# UXS1 (UDP-glucuronate decarboxylase 1) in Gallus gallus [E1BV28]

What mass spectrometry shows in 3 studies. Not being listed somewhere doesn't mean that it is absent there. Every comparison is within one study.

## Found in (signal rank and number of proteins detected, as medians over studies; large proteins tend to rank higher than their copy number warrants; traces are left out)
- DT40 cells | no. 4000 of 6100 (1 study)
- chondrogenic micromass culture | no. 4100 of 5900 (1 study)

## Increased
- chondrogenic micromass cultures from chicken embryonic limb bud chondroprogenitor cells; day 15 vs day 1 of chondrogenic culture: 2.5x (n=3)

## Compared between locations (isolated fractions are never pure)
- Gallus gallus embryo cells; migrasomes (collagen) vs cell body: 2.5x higher (n=3)